## pxpB, 5-oxoprolinase subunit B in Bacillus subtilis

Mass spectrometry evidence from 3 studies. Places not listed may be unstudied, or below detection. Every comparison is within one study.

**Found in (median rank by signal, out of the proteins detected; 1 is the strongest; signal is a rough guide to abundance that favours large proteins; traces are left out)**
- pellicle biofilm: no. 990 of 2500 (1 study)
- spores and germinating cells: no. 880 of 1500 (1 study)
- cultured cells: no. 1200 of 1800 (1 study)